Rattus norvegicus Resistin-like gamma (Retnlg)

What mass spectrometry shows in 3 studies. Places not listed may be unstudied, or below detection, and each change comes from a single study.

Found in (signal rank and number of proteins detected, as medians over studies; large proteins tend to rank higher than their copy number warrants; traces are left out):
urine [no. 110 of 1900 (1 study)]

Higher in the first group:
3 h after oleic acid vs before treatment [lung tissue of rats]: 3.7-fold (n=3)
6 h after oleic acid vs before treatment [lung tissue of rats]: 3.3-fold (n=3)
24 h after oleic acid vs before treatment [lung tissue of rats]: 2.3-fold (n=3)

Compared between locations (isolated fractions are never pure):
defect callus with scaffold vs contralateral bone, non-diabetic rats, 21 days [femoral bone tissue of rats]: 3.9-fold lower (n=4)
defect callus with scaffold vs contralateral bone, diabetic rats, 21 days [femoral bone tissue of rats]: 2.9-fold lower (n=4)